Striatal proteome of 15-month-old wild-type mice [1-191 of 1340]

These striata come from wild-type mice used as controls alongside APPswe/PS1dE9 transgenic mice, a model of amyloid deposition in Alzheimer's disease. The animals were dosed orally with water every day from 5 to 15 months of age before the striatum was dissected. Proteins were run on SDS-PAGE and digested in-gel in six fractions for label-free quantification.

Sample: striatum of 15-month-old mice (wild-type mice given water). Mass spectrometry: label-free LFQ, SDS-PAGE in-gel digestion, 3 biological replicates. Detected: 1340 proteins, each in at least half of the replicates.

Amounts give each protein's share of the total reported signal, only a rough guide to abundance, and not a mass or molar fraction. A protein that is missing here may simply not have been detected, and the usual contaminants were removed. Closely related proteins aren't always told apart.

1. Actb (Actin, cytoplasmic 1) [P60710]	5.8%
2. Mbp [F6RT34]	4.1%
3. Tuba1b (Tubulin alpha-1B chain) [P05213]	3.3%
4. Tubb4b (Tubulin beta-4B chain) [P68372]	2.9%
5. Ckb (Creatine kinase B-type) [Q04447]	2.8%
6. Gapdh (Glyceraldehyde-3-phosphate dehydrogenase) [P16858]	2.3%
7. Ywhaz (14-3-3 protein zeta/delta) [P63101]	2.2%
8. Aldoa (Fructose-bisphosphate aldolase A) [P05064]	1.6%
9. Tpi1 (Triosephosphate isomerase) [P17751]	1.4%
10. Dpysl2 (Dihydropyrimidinase-related protein 2) [O08553]	1.4%
11. Cnp (2',3'-cyclic-nucleotide 3'-phosphodiesterase) [P16330]	1.3%
12. Eno1 (Alpha-enolase) [P17182]	1.2%
13. Mdh2 (Malate dehydrogenase, mitochondrial) [P08249]	1.2%
14. Atp5f1b (ATP synthase F(1) complex catalytic subunit beta, mitochondrial) [P56480]	1.2%
15. Atp1a3 (Sodium/potassium-transporting ATPase subunit alpha-3) [Q6PIC6]	1.1%
16. Sptan1 (Spectrin alpha chain, non-erythrocytic 1) [P16546]	1.1%, detected in 2 of 3
17. Plp1 (Myelin proteolipid protein) [P60202]	1%
18. Atp5f1a (ATP synthase F(1) complex subunit alpha, mitochondrial) [Q03265]	1%
19. Slc25a4 (ADP/ATP translocase 1) [P48962]	1%
20. Ywhae (14-3-3 protein epsilon) [P62259]	0.91%
21. Cfl1 (Cofilin-1) [P18760]	0.89%
22. Got2 (Aspartate aminotransferase, mitochondrial) [P05202]	0.84%
23. H4c1 (Histone H4) [P62806]	0.79%
24. Cltc (Clathrin heavy chain 1) [Q68FD5]	0.77%, detected in 2 of 3
25. Hist1h2bp/H2bc12/H2bc4/… (Histone H2B type 1-P) [Q8CGP2]	0.75%
26. Pgam1 (Phosphoglycerate mutase 1) [Q9DBJ1]	0.74%
27. Gnb1 (Guanine nucleotide-binding protein G(I)/G(S)/G(T) subunit beta-1) [P62874]	0.72%
28. Pkm (Pyruvate kinase PKM) [P52480]	0.71%
29. Gnao1 (Guanine nucleotide-binding protein G(o) subunit alpha) [P18872]	0.71%
30. Hspa8 (Heat shock cognate 71 kDa protein) [P63017]	0.69%, detected in 2 of 3
31. Mdh1 (Malate dehydrogenase, cytoplasmic) [P14152]	0.63%
32. Ywhag (14-3-3 protein gamma) [P61982]	0.62%
33. Eno2 (Gamma-enolase) [P17183]	0.6%
34. Basp1 (Brain acid soluble protein 1) [Q91XV3]	0.6%
35. Pgk1 (Phosphoglycerate kinase 1) [P09411]	0.57%
36. Aco2 (Aconitate hydratase, mitochondrial) [Q99KI0]	0.57%
37. Vdac1 (Non-selective voltage-gated ion channel VDAC1) [Q3TIG8]	0.56%
38. Thy1 (Thy-1 membrane glycoprotein) [P01831]	0.55%
39. Sptbn1 (Spectrin beta chain, non-erythrocytic 1) [Q62261]	0.54%
40. Ldhb (L-lactate dehydrogenase B chain) [P16125]	0.54%
41. Tubb2a (Tubulin beta-2A chain) [Q7TMM9]	0.53%
42. Stxbp1 (Syntaxin-binding protein 1) [O08599]	0.49%
43. Syn1 (Synapsin-1) [O88935]	0.45%
44. Glul (Glutamine synthetase) [P15105]	0.44%
45. H2ac20/Hist2h2aa1 (Histone H2A type 2-C) [Q64523]	0.43%
46. Ppia (Peptidyl-prolyl cis-trans isomerase A) [P17742]	0.43%
47. H3-3a/H3-5 (Histone H3.3) [P84244]	0.4%
48. Got1 (Aspartate aminotransferase, cytoplasmic) [P05201]	0.4%
49. Gpm6a (Neuronal membrane glycoprotein M6-a) [P35802]	0.4%
50. Nefm (Neurofilament medium polypeptide) [P08553]	0.39%, detected in 2 of 3
51. Ldha (L-lactate dehydrogenase A chain) [P06151]	0.38%
52. Atp1b1 (Sodium/potassium-transporting ATPase subunit beta-1) [P14094]	0.37%
53. Tubb3 (Tubulin beta-3 chain) [Q9ERD7]	0.35%
54. Nsf (Vesicle-fusing ATPase) [P46460]	0.34%
55. Camk2a (Calcium/calmodulin-dependent protein kinase type II subunit alpha) [P11798]	0.34%
56. Cs (Citrate synthase, mitochondrial) [Q9CZU6]	0.34%
57. Hba (Hemoglobin subunit alpha) [P01942]	0.33%
58. Dnm1 (Dynamin-1) [A0A0J9YUN4]	0.33%
59. Tppp (Tubulin polymerization-promoting protein) [Q7TQD2]	0.32%
60. Uchl1 (Ubiquitin carboxyl-terminal hydrolase isozyme L1) [Q9R0P9]	0.32%
61. Arf3 (ADP-ribosylation factor 3) [P61205]	0.32%
62. Gstm1 (Glutathione S-transferase Mu 1) [P10649]	0.31%
63. Ckmt1 (Creatine kinase U-type, mitochondrial) [P30275]	0.3%
64. Stx1b (Syntaxin-1B) [P61264]	0.29%
65. Ppp3ca (Protein phosphatase 3 catalytic subunit alpha) [P63328]	0.29%
66. Atp6v1a (V-type proton ATPase catalytic subunit A) [P50516]	0.29%, detected in 2 of 3
67. Tubb5 (Tubulin beta-5 chain) [P99024]	0.28%
68. Atp5po (ATP synthase peripheral stalk subunit OSCP, mitochondrial) [Q9DB20]	0.27%
69. Gpi (Glucose-6-phosphate isomerase) [P06745]	0.27%, detected in 2 of 3
70. Hsp90aa1 (Heat shock protein HSP 90-alpha) [P07901]	0.26%
71. Idh3a (Isocitrate dehydrogenase [NAD] subunit alpha, mitochondrial) [Q9D6R2]	0.26%
72. Syn2 (Synapsin-2) [Q64332]	0.26%
73. Vamp2 (Vesicle-associated membrane protein 2) [P63044]	0.26%
74. Slc1a2 (Excitatory amino acid transporter 2) [P43006]	0.26%
75. Nme1 (Nucleoside diphosphate kinase A) [P15532]	0.25%
76. Ina (Alpha-internexin) [P46660]	0.24%
77. Hk1 (Hexokinase-1) [P17710]	0.23%, detected in 2 of 3
78. Ca2 (Carbonic anhydrase 2) [P00920]	0.23%
79. Nefl (Neurofilament light polypeptide) [P08551]	0.22%, detected in 2 of 3
80. Hspd1 (60 kDa heat shock protein, mitochondrial) [P63038]	0.22%
81. Snca (Alpha-synuclein) [O55042]	0.22%
82. Tuba4a (Tubulin alpha-4A chain) [P68368]	0.22%
83. Tuba1a/Tuba3a (Tubulin alpha-1A chain) [P68369]	0.22%
84. Ppp2r1a (Serine/threonine-protein phosphatase 2A 65 kDa regulatory subunit A alpha isoform) [Q76MZ3]	0.22%, detected in 2 of 3
85. Uqcrc2 (Cytochrome b-c1 complex subunit 2, mitochondrial) [Q9DB77]	0.21%
86. Eef1a1 (Elongation factor 1-alpha 1) [P10126]	0.21%
87. Pebp1 (Phosphatidylethanolamine-binding protein 1) [P70296]	0.21%
88. Slc25a5 (ADP/ATP translocase 2) [P51881]	0.21%
89. Ywhab (14-3-3 protein beta/alpha) [Q9CQV8]	0.21%
90. Abat (4-aminobutyrate aminotransferase, mitochondrial) [P61922]	0.21%, detected in 2 of 3
91. Aldoc (Fructose-bisphosphate aldolase C) [P05063]	0.2%
92. Rab3a (Ras-related protein Rab-3A) [P63011]	0.2%
93. Ap2b1 (AP-2 complex subunit beta) [Q9DBG3]	0.2%, detected in 2 of 3
94. Prdx6 (Peroxiredoxin-6) [O08709]	0.2%
95. Gap43 (Neuromodulin) [P06837]	0.2%
96. Map1a (Microtubule-associated protein 1A) [Q9QYR6]	0.2%
97. Septin5 (Septin-5) [Q9Z2Q6]	0.19%
98. Hnrnpa2b1 (Heterogeneous nuclear ribonucleoproteins A2/B1) [O88569]	0.19%
99. Pdha1 (Pyruvate dehydrogenase E1 component subunit alpha, somatic form, mitochondrial) [P35486]	0.19%
100. Ywhaq (14-3-3 protein theta) [P68254]	0.19%
101. Prdx5 (Peroxiredoxin-5, mitochondrial) [P99029]	0.19%
102. Tubb4a (Tubulin beta-4A chain) [Q9D6F9]	0.19%
103. Sh3gl2 (Endophilin-A1) [Q62420]	0.19%
104. Actn1 (F-actin cross-linking protein) [A1BN54]	0.19%, detected in 2 of 3
105. Atp5f1c (ATP synthase F(1) complex subunit gamma, mitochondrial) [Q91VR2]	0.18%
106. Vdac2 (Non-selective voltage-gated ion channel VDAC2) [Q60930]	0.18%
107. Atp6v1b2 (V-type proton ATPase subunit B, brain isoform) [P62814]	0.18%
108. Uqcrc1 (Cytochrome b-c1 complex subunit 1, mitochondrial) [Q9CZ13]	0.18%
109. Atp6v1e1 (V-type proton ATPase subunit E 1) [P50518]	0.18%
110. Alb (Albumin) [P07724]	0.18%, detected in 2 of 3
111. Gstp1/Gstp2 (Glutathione S-transferase P 1) [P19157]	0.18%
112. Hsp90ab1 (Heat shock protein HSP 90-beta) [P11499]	0.17%, detected in 2 of 3
113. Actg1 (Gamma actin-like protein) [Q9QZ83]	0.17%
114. Prdx1 (Peroxiredoxin-1) [P35700]	0.17%
115. Sod2 (Superoxide dismutase [Mn], mitochondrial) [P09671]	0.17%
116. Gnb2 (Guanine nucleotide-binding protein G(I)/G(S)/G(T) subunit beta-2) [P62880]	0.16%
117. Mapt (Microtubule-associated protein tau) [P10637]	0.16%
118. Snap25 (Synaptosomal-associated protein 25) [P60879]	0.16%
119. Atp1a1 (Sodium/potassium-transporting ATPase subunit alpha-1) [Q8VDN2]	0.16%, detected in 2 of 3
120. Mog (Myelin-oligodendrocyte glycoprotein) [Q61885]	0.16%
121. Stx1a (Syntaxin-1A) [O35526]	0.16%
122. Cend1 (Cell cycle exit and neuronal differentiation protein 1) [Q9JKC6]	0.16%
123. Idh3b (Isocitrate dehydrogenase) [Q91VA7]	0.15%
124. Prdx2 (Peroxiredoxin-2) [Q61171]	0.15%
125. Glud1 (Glutamate dehydrogenase 1, mitochondrial) [P26443]	0.15%, detected in 2 of 3
126. Uba1 (Ubiquitin-like modifier-activating enzyme 1) [Q02053]	0.15%, detected in 2 of 3
127. Arhgdia (Rho GDP-dissociation inhibitor 1) [Q99PT1]	0.14%
128. Atp5pb (ATP synthase peripheral stalk subunit b, mitochondrial) [Q9CQQ7]	0.14%
129. Cyc1 (Cytochrome c1, heme protein, mitochondrial) [Q9D0M3]	0.14%
130. Atp5pd (ATP synthase peripheral stalk subunit d, mitochondrial) [Q9DCX2]	0.14%
131. Hpca (Neuron-specific calcium-binding protein hippocalcin) [P84075]	0.14%
132. Map6 (Microtubule-associated protein 6) [Q7TSJ2]	0.14%, detected in 2 of 3
133. Dync1h1 (Cytoplasmic dynein 1 heavy chain 1) [Q9JHU4]	0.14%, detected in 2 of 3
134. Gdi1 (Rab GDP dissociation inhibitor alpha) [P50396]	0.14%, detected in 2 of 3
135. Cox4i1 (Cytochrome c oxidase subunit 4 isoform 1, mitochondrial) [P19783]	0.14%
136. Map2 (Microtubule-associated protein 2) [P20357]	0.14%
137. Ap2a1 (AP-2 complex subunit alpha-1) [P17426]	0.14%, detected in 2 of 3
138. Dnajc5 (DnaJ homolog subfamily C member 5) [P60904]	0.13%
139. Acat1 (Acetyl-CoA acetyltransferase, mitochondrial) [Q8QZT1]	0.13%
140. Napb (Beta-soluble NSF attachment protein) [P28663]	0.13%
141. Fh (Fumarate hydratase, mitochondrial) [P97807]	0.13%
142. Ncam1 (Neural cell adhesion molecule 1) [A0A0A6YY91]	0.13%, detected in 2 of 3
143. Rac1 (Ras-related C3 botulinum toxin substrate 1) [P63001]	0.13%
144. Camk2b (Calcium/calmodulin-dependent protein kinase type II subunit beta) [P28652]	0.12%
145. Ndufs1 (NADH-ubiquinone oxidoreductase 75 kDa subunit, mitochondrial) [Q91VD9]	0.12%
146. Snap91 (Clathrin coat assembly protein AP180) [Q61548]	0.12%
147. Tufm (Elongation factor Tu, mitochondrial) [Q8BFR5]	0.12%
148. Pacsin1 (Protein kinase C and casein kinase substrate in neurons protein 1) [Q61644]	0.12%
149. Ndufa8 (NADH dehydrogenase [ubiquinone] 1 alpha subcomplex subunit 8) [Q9DCJ5]	0.12%
150. Rtn1 (Reticulon-1) [Q8K0T0]	0.12%
151. Cntn1 (Contactin-1) [P12960]	0.12%, detected in 2 of 3
152. Ppp1r1b (Protein phosphatase 1 regulatory subunit 1B) [Q60829]	0.12%
153. Ppp1cb (Serine/threonine-protein phosphatase PP1-beta catalytic subunit) [P62141]	0.12%
154. Vcp (Transitional endoplasmic reticulum ATPase) [Q01853]	0.12%, detected in 2 of 3
155. Atp1a2 (Sodium/potassium-transporting ATPase subunit alpha-2) [Q6PIE5]	0.12%, detected in 2 of 3
156. Crym (Ketimine reductase mu-crystallin) [O54983]	0.12%
157. Ywhah (14-3-3 protein eta) [P68510]	0.11%
158. Sptbn2 (Spectrin beta chain) [Q68FG2]	0.11%, detected in 2 of 3
159. Epb41l3 (Erythrocyte membrane protein band 4.1 like 3) [D0VYV6]	0.11%
160. Atp2b1 (Plasma membrane calcium-transporting ATPase 1) [G5E829]	0.11%, detected in 2 of 3
161. Pdhb (Pyruvate dehydrogenase E1 component subunit beta, mitochondrial) [Q9D051]	0.11%
162. Hnrnpa3 (Heterogeneous nuclear ribonucleoprotein A3) [Q8BG05]	0.11%
163. Septin7 (Septin-7) [O55131]	0.11%, detected in 2 of 3
164. Tpm3 (Tpm3 protein) [Q58E70]	0.1%
165. Pdxk (Pyridoxal kinase) [Q8K183]	0.1%
166. Ndrg2 (Protein NDRG2) [Q9QYG0]	0.1%
167. Slc25a12 (Electrogenic aspartate/glutamate antiporter SLC25A12, mitochondrial) [Q8BH59]	0.099%, detected in 2 of 3
168. Syt1 (Synaptotagmin-1) [P46096]	0.098%, detected in 2 of 3
169. Slc25a3 (Solute carrier family 25 member 3) [Q8VEM8]	0.096%
170. Crmp1 (Dihydropyrimidinase-related protein 1) [Q6P1J1]	0.095%, detected in 2 of 3
171. Mtco2 (Cytochrome c oxidase subunit 2) [P00405]	0.094%
172. Cycs (Cytochrome c, somatic) [P62897]	0.094%
173. Dld (Dihydrolipoyl dehydrogenase, mitochondrial) [O08749]	0.094%, detected in 2 of 3
174. Uqcrfs1 (Cytochrome b-c1 complex subunit Rieske, mitochondrial) [Q9CR68]	0.093%
175. Phb1 (Prohibitin 1) [P67778]	0.09%
176. Gdi2 (Rab GDP dissociation inhibitor beta) [Q61598]	0.09%, detected in 2 of 3
177. Rab6a (Ras-related protein Rab-6A) [P35279]	0.089%
178. Ncdn (Neurochondrin) [Q9Z0E0]	0.088%, detected in 2 of 3
179. Map2k1 (Dual specificity mitogen-activated protein kinase kinase 1) [P31938]	0.088%
180. Suclg1 (Succinate--CoA ligase [ADP/GDP-forming] subunit alpha, mitochondrial) [Q9WUM5]	0.088%
181. Sfxn3 (Sideroflexin-3) [Q91V61]	0.087%
182. Septin3 (Neuronal-specific septin-3) [Q9Z1S5]	0.086%
183. Pde1b (Dual specificity calcium/calmodulin-dependent 3',5'-cyclic nucleotide phosphodiesterase 1B) [Q01065]	0.086%
184. Idh3g (Isocitrate dehydrogenase [NAD] subunit gamma 1, mitochondrial) [P70404]	0.086%
185. Syp (Synaptophysin) [Q62277]	0.086%
186. Mapk1 (Mitogen-activated protein kinase 1) [P63085]	0.086%
187. Sod1 (Superoxide dismutase [Cu-Zn]) [P08228]	0.085%
188. Ank2 (Ankyrin 2, brain) [S4R2F3]	0.084%
189. Ndufs3 (NADH dehydrogenase [ubiquinone] iron-sulfur protein 3, mitochondrial) [Q9DCT2]	0.083%
190. Fscn1 (Fascin) [Q61553]	0.083%, detected in 2 of 3
191. Rhoa/Rhoc (Transforming protein RhoA) [Q9QUI0]	0.083%

Myelin basic protein ranks second, and CNP and proteolipid protein are also high, consistent with the fibre tracts that run through the striatum. Brain creatine kinase, glycolytic enzymes and 14-3-3 proteins fill much of the rest of the top.